Sus scrofa MAP2K6 – mitogen-activated protein kinase kinase

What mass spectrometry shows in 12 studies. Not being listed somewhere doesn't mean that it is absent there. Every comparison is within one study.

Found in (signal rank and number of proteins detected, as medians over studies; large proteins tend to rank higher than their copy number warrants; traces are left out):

• skeletal muscle [#620 of 3000 (1 study)]
• pancreatic ductal organoids [#2500 of 8300 (1 study)]
• left atrium [#2200 of 5200 (1 study)]
• longissimus dorsi muscle [#2100 of 5100 (1 study)]
• proximal colon [#1800 of 3500 (1 study)]
• pituitary gland [#2400 of 6400 (1 study)]
• right atrium [#2300 of 5200 (1 study)]
• peripheral blood mononuclear cells [#1700 of 2800 (1 study)]
• right ventricle [#2400 of 5000 (1 study)]
• left ventricle [#2400 of 5000 (1 study)]
• cerebral cortex [#2400 of 4600 (1 study)]
• caudate nucleus [#2600 of 5100 (1 study)]
• stomach pylorus [#2100 of 3000 (1 study)]
• distal colon [#2200 of 3200 (1 study)]
• lung [#3200 of 6100 (1 study)]
• endometrium [#3200 of 5100 (1 study)]
• lung [#3100 of 4600 (1 study)]
• pancreas [#4000 of 6900 (1 study)]

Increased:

• longissimus dorsi muscle of large-body Lijiang pigs; 6 months vs 0 months old, large-body Lijiang pigs: 5.5-fold (n=3)
• longissimus dorsi muscle of small-body Lijiang pigs; 6 months vs 0 months old, small-body Lijiang pigs: 3-fold (n=3)

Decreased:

• skeletal muscle (tibialis cranialis) of 3.5-month-old pigs; Duchenne muscular dystrophy model (DMD exon 52 deletion) vs wild type: 2.5-fold (n=3)